# Proteins in blue-native gel band 1 of Arabidopsis wild-type leaf thylakoids (1 to 230 of 461)

Thylakoid membranes from wild-type Col-0 Arabidopsis leaves were solubilized with the mild detergent dodecyl maltoside, and their intact complexes were separated by blue-native gel electrophoresis. One band was cut out and its proteins were identified by mass spectrometry. The study used these bands to see which complexes co-migrate with the thylakoid K+/H+ antiporter KEA3, which exports protons from the lumen.

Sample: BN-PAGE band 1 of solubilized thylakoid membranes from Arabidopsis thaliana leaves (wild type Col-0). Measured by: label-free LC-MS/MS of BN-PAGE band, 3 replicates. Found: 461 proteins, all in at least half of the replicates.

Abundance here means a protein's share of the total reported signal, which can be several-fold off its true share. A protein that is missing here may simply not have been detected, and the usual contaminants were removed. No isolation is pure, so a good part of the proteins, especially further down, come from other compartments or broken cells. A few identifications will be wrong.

gene	protein_name	abundance (%)	found_in	usual_location
psbD	Photosystem II D2 protein	29	3/3	plastid and chloroplast
psbE	Cytochrome b559 subunit alpha	15	3/3	plastid and chloroplast
psbF	Cytochrome b559 subunit beta	11	3/3	plastid and chloroplast
AT1G15820.1	light harvesting complex photosystem II subunit 6	6.5	3/3	
LHCB4.1	Chlorophyll a-b binding protein CP29.1, chloroplastic	3.4	3/3	plastid and chloroplast
atpA	ATP synthase subunit alpha, chloroplastic	3	3/3	plastid and chloroplast
LHCB4.2	Chlorophyll a-b binding protein CP29.2, chloroplastic	2.3	3/3	plastid and chloroplast
PTAC16	Protein PLASTID TRANSCRIPTIONALLY ACTIVE 16, chloroplastic	1.8	3/3	plastid and chloroplast
psbB	Photosystem II CP47 reaction center protein	1.7	3/3	plastid and chloroplast
LHCB5	Chlorophyll a-b binding protein CP26, chloroplastic	1.4	3/3	plastid and chloroplast
STR4	Rhodanese-like domain-containing protein 4, chloroplastic	1.3	3/3	plastid and chloroplast
atpB	ATP synthase subunit beta, chloroplastic	1.3	3/3	plastid and chloroplast
LOX2	Lipoxygenase 2, chloroplastic	0.83	3/3	plastid and chloroplast
FTSH2	ATP-dependent zinc metalloprotease FTSH 2, chloroplastic	0.77	3/3	plastid and chloroplast
CAS	Calcium sensing receptor, chloroplastic	0.75	3/3	plastid and chloroplast
ATPC1	ATP synthase gamma chain 1, chloroplastic	0.74	3/3	plastid and chloroplast
RPL12C/RPL12A	Large ribosomal subunit protein bL12cx	0.63	3/3	plastid and chloroplast
CYP74A	Allene oxide synthase, chloroplastic	0.61	3/3	plastid and chloroplast
At4g05540	P-loop containing nucleoside triphosphate hydrolases superfamily protein	0.6	3/3	
LFNR1	Ferredoxin--NADP reductase, leaf isozyme 1, chloroplastic	0.57	3/3	plastid and chloroplast
LHCA1	Chlorophyll a-b binding protein 6, chloroplastic	0.54	3/3	plastid and chloroplast
CHLP	Geranylgeranyl diphosphate reductase, chloroplastic	0.52	3/3	plastid and chloroplast
PSBO1	Oxygen-evolving enhancer protein 1-1, chloroplastic	0.49	3/3	plastid and chloroplast
PSAF	Photosystem I reaction center subunit III, chloroplastic	0.45	3/3	plastid and chloroplast
FTSH1	ATP-dependent zinc metalloprotease FTSH 1, chloroplastic	0.45	3/3	plastid and chloroplast
PSBS	Photosystem II 22 kDa protein, chloroplastic	0.42	3/3	plastid and chloroplast
psaA	Photosystem I P700 chlorophyll a apoprotein A1	0.41	3/3	plastid and chloroplast
HCF244	Protein HIGH CHLOROPHYLL FLUORESCENCE PHENOTYPE 244, chloroplastic	0.39	3/3	plastid and chloroplast
petC	Cytochrome b6-f complex iron-sulfur subunit, chloroplastic	0.37	3/3	plastid and chloroplast
CURT1A	Protein CURVATURE THYLAKOID 1A, chloroplastic	0.34	3/3	plastid and chloroplast
LIL3.1	Light-harvesting complex-like protein 3 isotype 1, chloroplastic	0.32	3/3	plastid and chloroplast
rpl2-A	Large ribosomal subunit protein uL2cz/uL2cy	0.31	3/3	plastid and chloroplast
CURT1B	Protein CURVATURE THYLAKOID 1B, chloroplastic	0.29	3/3	plastid and chloroplast
FTSH5	ATP-dependent zinc metalloprotease FTSH 5, chloroplastic	0.29	3/3	plastid and chloroplast
At3g59780	Rhodanese/Cell cycle control phosphatase superfamily protein	0.25	3/3	
petA	Cytochrome f	0.24	3/3	plastid and chloroplast
ATPD	ATP synthase subunit delta, chloroplastic	0.21	3/3	plastid and chloroplast
TATC	Sec-independent protein translocase protein TATC, chloroplastic	0.21	3/3	plastid and chloroplast
psbC	Photosystem II CP43 reaction center protein	0.2	3/3	plastid and chloroplast
TIC62	Protein TIC 62, chloroplastic	0.19	3/3	plastid and chloroplast
TIC55	Protein TIC 55, chloroplastic	0.18	3/3	plastid and chloroplast
PSAL	Photosystem I reaction center subunit XI, chloroplastic	0.18	3/3	plastid and chloroplast
At4g32260	PIGMENT DEFECTIVE 334	0.17	3/3	
PAO	Pheophorbide a oxygenase, chloroplastic	0.17	3/3	plastid and chloroplast
AT2G34420.1	PHOTOSYSTEM II LIGHT HARVESTING COMPLEX GENE 1.5,photosystem II light harvesting complex gene B1B2	0.17	3/3	
atpF	ATP synthase subunit b, chloroplastic	0.17	3/3	plastid and chloroplast
LHCA3	Photosystem I chlorophyll a/b-binding protein 3-1, chloroplastic	0.16	3/3	plastid and chloroplast
PGRL1A	PGR5-like protein 1A, chloroplastic	0.16	3/3	plastid and chloroplast
At3g61870	Plant/protein	0.16	3/3	
CHLG	Chlorophyll synthase, chloroplastic	0.14	3/3	plastid and chloroplast
TL29	Thylakoid lumenal 29 kDa protein, chloroplastic	0.12	3/3	plastid and chloroplast
At2g05310	Transmembrane protein	0.12	3/3	
LFNR2	Ferredoxin--NADP reductase, leaf isozyme 2, chloroplastic	0.11	3/3	plastid and chloroplast
CRD1	Magnesium-protoporphyrin IX monomethyl ester [oxidative] cyclase, chloroplastic	0.11	3/3	plastid and chloroplast
LHCA4	Chlorophyll a-b binding protein 4, chloroplastic	0.1	3/3	plastid and chloroplast
AT5G38660	ACCLIMATION OF PHOTOSYNTHESIS TO ENVIRONMENT	0.1	3/3	
PMDH2	Malate dehydrogenase 2, peroxisomal	0.093	3/3	peroxisome
FBA2	Fructose-bisphosphate aldolase 2, chloroplastic	0.09	3/3	plastid and chloroplast
At4g13500	At4g13500	0.088	3/3	
SOQ1	Protein SUPPRESSOR OF QUENCHING 1, chloroplastic	0.088	3/3	plastid and chloroplast
AT5G17170.1	enhancer of sos3-1	0.086	3/3	
ycf4	Photosystem I assembly protein Ycf4	0.086	3/3	plastid and chloroplast
psaB	Photosystem I P700 chlorophyll a apoprotein A2	0.083	3/3	plastid and chloroplast
At3g12345	(thale cress) hypothetical protein	0.083	3/3	
FLU	Protein FLUORESCENT IN BLUE LIGHT, chloroplastic	0.081	3/3	plastid and chloroplast
PTC52	Protochlorophyllide-dependent translocon component 52, chloroplastic	0.078	3/3	plastid and chloroplast
TIC110	Protein TIC110, chloroplastic	0.077	3/3	plastid and chloroplast
psbA	Photosystem II protein D1	0.076	3/3	plastid and chloroplast
rpl20	Large ribosomal subunit protein bL20c	0.074	3/3	plastid and chloroplast
RER6	Protein RETICULATA-RELATED 6, chloroplastic	0.074	3/3	plastid and chloroplast
ALDH3I1	Aldehyde dehydrogenase family 3 member I1, chloroplastic	0.074	3/3	plastid and chloroplast
psbH	Photosystem II reaction center protein H	0.073	3/3	plastid and chloroplast
EGY2	Probable zinc metalloprotease EGY2, chloroplastic	0.072	3/3	plastid and chloroplast
LIL3.2	Light-harvesting complex-like protein 3 isotype 2, chloroplastic	0.072	3/3	plastid and chloroplast
FTSH8	ATP-dependent zinc metalloprotease FTSH 8, chloroplastic	0.071	3/3	plastid and chloroplast
KEA3	K(+) efflux antiporter 3, chloroplastic	0.069	3/3	plastid and chloroplast
AOC2	Allene oxide cyclase 2, chloroplastic	0.066	3/3	plastid and chloroplast
PPOX1	Protoporphyrinogen oxidase 1, chloroplastic	0.066	3/3	plastid and chloroplast
PSBQ1	Oxygen-evolving enhancer protein 3-1, chloroplastic	0.066	3/3	plastid and chloroplast
APXT	L-ascorbate peroxidase T, chloroplastic	0.065	3/3	plastid and chloroplast
FBA1	Fructose-bisphosphate aldolase 1, chloroplastic	0.061	3/3	plastid and chloroplast
SECA1	Protein translocase subunit SECA1, chloroplastic	0.06	3/3	plastid and chloroplast
petD	Cytochrome b6-f complex subunit 4	0.059	2/3	plastid and chloroplast
STN7	Serine/threonine-protein kinase STN7, chloroplastic	0.059	3/3	plastid and chloroplast
PORB	Protochlorophyllide reductase B, chloroplastic	0.057	3/3	plastid and chloroplast
PORC	Protochlorophyllide reductase C, chloroplastic	0.054	3/3	plastid and chloroplast
atpE	ATP synthase epsilon chain, chloroplastic	0.054	3/3	plastid and chloroplast
PLAT2	PLAT domain-containing protein 2	0.054	3/3	endoplasmic reticulum
ABC1K1	Protein ACTIVITY OF BC1 COMPLEX KINASE 1, chloroplastic	0.053	3/3	plastid and chloroplast
FZL	Probable transmembrane GTPase FZO-like, chloroplastic	0.053	3/3	plastid and chloroplast
RPL21	Large ribosomal subunit protein bL21c	0.052	3/3	plastid and chloroplast
VTE3	2-methyl-6-phytyl-1,4-hydroquinone methyltransferase, chloroplastic	0.052	3/3	plastid and chloroplast
PLAT1	PLAT domain-containing protein 1	0.051	3/3	endoplasmic reticulum and plastid
AT5G08050.1		0.05	3/3	
atpI	ATP synthase subunit a, chloroplastic	0.049	3/3	plastid and chloroplast
STN8	Serine/threonine-protein kinase STN8, chloroplastic	0.049	3/3	plastid and chloroplast
CCS1	Cytochrome c biogenesis protein CCS1, chloroplastic	0.047	3/3	plastid and chloroplast
AT1G80030	DNA J protein A7	0.047	3/3	
STR4A	Rhodanese-like domain-containing protein 4A, chloroplastic	0.046	3/3	plastid and chloroplast
At1g71500	PhotoSystem B protein 33	0.044	3/3	
CHL	Chloroplastic lipocalin	0.044	3/3	plastid and chloroplast
rpl16	Large ribosomal subunit protein uL16c	0.043	3/3	plastid and chloroplast
SCY1	Preprotein translocase subunit SCY1, chloroplastic	0.042	3/3	plastid and chloroplast
SCPL35	Serine carboxypeptidase-like 35	0.042	2/3	secreted
STR11	Rhodanese-like domain-containing protein 11, chloroplastic	0.041	3/3	plastid and chloroplast
HEMA1	Glutamyl-tRNA reductase 1, chloroplastic	0.04	3/3	plastid and chloroplast
ABC1K3	Protein ACTIVITY OF BC1 COMPLEX KINASE 3, chloroplastic	0.04	3/3	plastid and chloroplast
rps11	Small ribosomal subunit protein uS11c	0.039	3/3	plastid and chloroplast
At2g21960	Expressed protein	0.039	3/3	
ABCB28	ABC transporter B family member 28	0.039	3/3	membrane
LPA1	Protein LOW PSII ACCUMULATION 1, chloroplastic	0.039	3/3	plastid and chloroplast
PSBO2	Oxygen-evolving enhancer protein 1-2, chloroplastic	0.038	3/3	plastid and chloroplast
At5g47190	Large ribosomal subunit protein bL19cy	0.038	3/3	plastid and chloroplast
OHP2	Light-harvesting complex-like protein OHP2, chloroplastic	0.037	3/3	plastid and chloroplast
At1g54500	At1g54500/F20D21_31	0.037	3/3	
TATB	Sec-independent protein translocase protein TATB, chloroplastic	0.036	3/3	plastid and chloroplast
LHCB4.3	Chlorophyll a-b binding protein CP29.3, chloroplastic	0.036	3/3	plastid and chloroplast
atp1arabC		0.034	3/3	
PAP4	Probable plastid-lipid-associated protein 4, chloroplastic	0.034	3/3	plastid and chloroplast
CCB1	Protein COFACTOR ASSEMBLY OF COMPLEX C SUBUNIT B CCB1, chloroplastic	0.033	3/3	plastid and chloroplast
LHCB2.4	Chlorophyll a-b binding protein 2.4, chloroplastic	0.032	3/3	plastid and chloroplast
PSBQ2	Oxygen-evolving enhancer protein 3-2, chloroplastic	0.032	3/3	plastid and chloroplast
CHLM	Magnesium protoporphyrin IX methyltransferase, chloroplastic	0.031	3/3	plastid and chloroplast
At5g03900	Uncharacterized protein At5g03900, chloroplastic	0.031	3/3	plastid and chloroplast
At1g07930	GTP binding Elongation factor Tu family protein	0.031	3/3	
ALDH2B4	Aldehyde dehydrogenase family 2 member B4, mitochondrial	0.031	3/3	mitochondrion
RPL13	Large ribosomal subunit protein uL13c	0.031	3/3	plastid and chloroplast
RPS17	Small ribosomal subunit protein uS17c	0.031	3/3	plastid and chloroplast
RPL10	Large ribosomal subunit protein uL10c	0.03	3/3	plastid and chloroplast
PDS	15-cis-phytoene desaturase, chloroplastic/chromoplastic	0.03	3/3	plastid and chloroplast
TIC40	Protein TIC 40, chloroplastic	0.029	3/3	plastid and chloroplast
ZEP	Zeaxanthin epoxidase, chloroplastic	0.029	3/3	plastid and chloroplast
AT4G39960.2	DNA J protein A5	0.029	3/3	
At1g54780	UPF0603 protein At1g54780, chloroplastic	0.029	3/3	plastid and chloroplast
HCF173	Protein HIGH CHLOROPHYLL FLUORESCENCE PHENOTYPE 173, chloroplastic	0.028	3/3	plastid and chloroplast
At1g17220	Translation initiation factor IF-2, chloroplastic	0.028	3/3	plastid and chloroplast
GLO2	Glycolate oxidase 2	0.028	3/3	peroxisome
AAC1	ADP,ATP carrier protein 1, mitochondrial	0.028	3/3	mitochondrion
rps8	Small ribosomal subunit protein uS8c	0.028	3/3	plastid and chloroplast
PAP3	Probable plastid-lipid-associated protein 3, chloroplastic	0.028	3/3	plastid and chloroplast
psaD1/PSAD2	Photosystem I reaction center subunit II-1, chloroplastic	0.027	3/3	plastid and chloroplast
AT5G22340.1		0.026	3/3	
GAPA1	Glyceraldehyde-3-phosphate dehydrogenase GAPA1, chloroplastic	0.026	3/3	plastid and chloroplast
RCA	Ribulose bisphosphate carboxylase/oxygenase activase, chloroplastic	0.026	3/3	plastid and chloroplast
At4g27700	Rhodanese-like domain-containing protein 14, chloroplastic	0.025	3/3	plastid and chloroplast
rbcL	Ribulose bisphosphate carboxylase large chain	0.025	3/3	plastid and chloroplast
At1g12800	S1 domain-containing RBP	0.025	3/3	
ABCC2	ABC transporter D family member 2, chloroplastic	0.025	3/3	membrane and plastid
At5g67050	Alpha/beta-Hydrolases superfamily protein	0.024	3/3	
AVPL1	Pyrophosphate-energized membrane proton pump 2	0.024	3/3	Golgi
At3g47070	Uncharacterized protein At3g47070	0.024	3/3	
GAPB	Glyceraldehyde-3-phosphate dehydrogenase GAPB, chloroplastic	0.023	3/3	plastid and chloroplast
PNSL1	Photosynthetic NDH subunit of lumenal location 1, chloroplastic	0.023	3/3	plastid and chloroplast
DVR	Divinyl chlorophyllide a 8-vinyl-reductase, chloroplastic	0.023	3/3	plastid and chloroplast
FUM1	Fumarate hydratase 1, mitochondrial	0.023	3/3	mitochondrion
At1g44920	T12C22.21 protein	0.023	3/3	
TGG2	Myrosinase 2	0.022	3/3	
PSAG	Photosystem I reaction center subunit V, chloroplastic	0.022	3/3	plastid and chloroplast
At1g36280	Adenylosuccinate lyase	0.022	3/3	
RPP0B/RPP0A/RPP0C	Large ribosomal subunit protein uL10y	0.022	3/3	
PAP6	Plastid-lipid-associated protein 6, chloroplastic	0.022	3/3	plastid and chloroplast
RPL15	Large ribosomal subunit protein uL15c	0.022	3/3	plastid and chloroplast
DIT1	Dicarboxylate transporter 1, chloroplastic	0.022	3/3	plastid and chloroplast
CRTISO	Prolycopene isomerase, chloroplastic	0.022	3/3	plastid and chloroplast
CGL160	Protein CONSERVED ONLY IN THE GREEN LINEAGE 160, chloroplastic	0.021	3/3	plastid and chloroplast
AT5G03880.1		0.021	3/3	
At1g71810	Uncharacterized aarF domain-containing protein kinase At1g71810, chloroplastic	0.021	3/3	plastid and chloroplast
RPL11	Large ribosomal subunit protein uL11c	0.021	3/3	plastid and chloroplast
ndhH	NAD(P)H-quinone oxidoreductase subunit H, chloroplastic	0.02	3/3	plastid and chloroplast
PED1	3-ketoacyl-CoA thiolase 2, peroxisomal	0.02	3/3	peroxisome and glyoxysome
ORLIKE/OR	Protein ORANGE-LIKE, chloroplastic	0.02	3/3	plastid and chloroplast
PSBP1	Oxygen-evolving enhancer protein 2-1, chloroplastic	0.02	3/3	plastid and chloroplast
CHLH	Magnesium-chelatase subunit ChlH, chloroplastic	0.02	3/3	plastid and chloroplast
GLN2	Glutamine synthetase, chloroplastic/mitochondrial	0.02	3/3	plastid and chloroplast
FKBP16-4	Peptidyl-prolyl cis-trans isomerase FKBP16-4, chloroplastic	0.019	3/3	plastid and chloroplast
PNSL5	Photosynthetic NDH subunit of lumenal location 5, chloroplastic	0.019	3/3	plastid and chloroplast
RPL9	Large ribosomal subunit protein bL9c	0.019	3/3	plastid and chloroplast
At3g11560	Uncharacterized protein At3g11560	0.019	3/3	
CLPC1	Chaperone protein ClpC1, chloroplastic	0.018	3/3	plastid and chloroplast
FLAP1	FLUCTUATING-LIGHT-ACCLIMATION protein 1, chloroplastic	0.018	3/3	plastid and chloroplast
PAP8	Probable plastid-lipid-associated protein 8, chloroplastic	0.017	3/3	plastid and chloroplast
RH3	DEAD-box ATP-dependent RNA helicase 3, chloroplastic	0.017	3/3	plastid and chloroplast
HHL1	Protein HHL1, chloroplastic	0.017	3/3	plastid and chloroplast
rpl14	Large ribosomal subunit protein uL14c	0.017	3/3	plastid and chloroplast
RPL28	Large ribosomal subunit protein bL28c	0.017	3/3	plastid and chloroplast
rps15	Small ribosomal subunit protein uS15c	0.017	3/3	plastid and chloroplast
HSP90-7	Endoplasmin homolog	0.017	3/3	endoplasmic reticulum
At3g09050	8-amino-7-oxononanoate synthase	0.017	3/3	
PGM48	Plastoglobule-localized metallopeptidase 48, chloroplastic	0.017	3/3	plastid and chloroplast
MPT3	Mitochondrial phosphate carrier protein 3, mitochondrial	0.016	3/3	mitochondrion
YMF19	ATP synthase protein YMF19	0.016	3/3	mitochondrion
At5g08690/At5g08670/At5g08680	ATP synthase subunit beta-2, mitochondrial	0.015	3/3	mitochondrion
CAO	Chlorophyllide a oxygenase, chloroplastic	0.015	3/3	plastid and chloroplast
RPL3A	Large ribosomal subunit protein uL3c	0.015	3/3	plastid and chloroplast
HCAR	7-hydroxymethyl chlorophyll a reductase, chloroplastic	0.015	3/3	plastid and chloroplast
PAA2	Copper-transporting ATPase PAA2, chloroplastic	0.015	3/3	plastid and chloroplast
ARASP	Membrane metalloprotease ARASP, chloroplastic	0.015	3/3	plastid and chloroplast
NDC1	Alternative NAD(P)H-ubiquinone oxidoreductase C1, chloroplastic/mitochondrial	0.015	3/3	mitochondrion and plastid
EGY1	Probable zinc metalloprotease EGY1, chloroplastic	0.015	3/3	plastid and chloroplast
AOC1	Allene oxide cyclase 1, chloroplastic	0.015	3/3	plastid and chloroplast
At1g14345	NAD(P)-linked oxidoreductase superfamily protein	0.014	3/3	
CRR41	Protein CHLORORESPIRATORY REDUCTION 41, chloroplastic	0.014	3/3	plastid and chloroplast
RPS16-1	Small ribosomal subunit protein bS16cy	0.014	3/3	plastid and chloroplast
THF1	Protein THYLAKOID FORMATION 1, chloroplastic	0.014	3/3	plastid and chloroplast
PSAN	Photosystem I reaction center subunit N, chloroplastic	0.014	3/3	plastid and chloroplast
LTO1	Thiol-disulfide oxidoreductase LTO1	0.014	3/3	plastid and chloroplast
YCF54	Protein YCF54, chloroplastic	0.014	3/3	plastid and chloroplast
Z-ISO	15-cis-zeta-carotene isomerase, chloroplastic	0.014	3/3	plastid and chloroplast
At3g09580	(thale cress) hypothetical protein	0.013	3/3	
AT1G29920.1	LIGHT HARVESTING CHLOROPHYLL A/B-BINDING PROTEIN 1.1,chlorophyll A/B-binding protein 2	0.013	3/3	
TUFA	Elongation factor Tu, chloroplastic	0.013	3/3	plastid and chloroplast
At3g51510	(thale cress) hypothetical protein	0.013	3/3	
AVP1	Pyrophosphate-energized vacuolar membrane proton pump 1	0.013	3/3	vacuole and endosome membrane
Y3IP1	Ycf3-interacting protein 1, chloroplastic	0.013	3/3	plastid and chloroplast
HSP70-7	Heat shock 70 kDa protein 7, chloroplastic	0.013	3/3	plastid and chloroplast
At1g07660	Histone H4	0.013	3/3	nucleus and chromosome
rps3	Small ribosomal subunit protein uS3c	0.013	3/3	plastid and chloroplast
PNSL2	Photosynthetic NDH subunit of lumenal location 2, chloroplastic	0.013	3/3	plastid and chloroplast
At1g29470	Probable methyltransferase PMT24	0.013	3/3	Golgi
MRL1	Pentatricopeptide repeat-containing protein MRL1, chloroplastic	0.013	3/3	plastid and chloroplast
BAS1	2-Cys peroxiredoxin BAS1, chloroplastic	0.012	3/3	plastid and chloroplast
ndhA	NAD(P)H-quinone oxidoreductase subunit 1, chloroplastic	0.012	3/3	plastid and chloroplast
At5g59250	D-xylose-proton symporter-like 3, chloroplastic	0.012	3/3	plastid and chloroplast
TRXM2	Thioredoxin M2, chloroplastic	0.012	3/3	plastid and chloroplast
HSP70-3/HSP70-4/HSP70-2/…	Heat shock 70 kDa protein 3	0.012	3/3	cytoplasm and nucleus
TIC20-V	Protein TIC 20-v, chloroplastic	0.012	3/3	plastid and chloroplast
At1g14270	CAAX amino terminal protease family protein	0.012	3/3	
AAE15	Long-chain-fatty-acid--[acyl-carrier-protein] ligase AEE15, chloroplastic	0.012	3/3	plastid and chloroplast
ndhI	NAD(P)H-quinone oxidoreductase subunit I, chloroplastic	0.012	3/3	plastid and chloroplast
At3g52300	ATP synthase subunit d, mitochondrial	0.012	3/3	mitochondrion

Photosystem II core subunits (D2 and both cytochrome b559 chains) lead the list, followed by the minor antenna proteins CP24 (LHCB6), CP29 and CP26 and chloroplast ATP synthase subunits. A native gel band holds several complexes of similar size, so its contents are a mixture rather than a single assembly.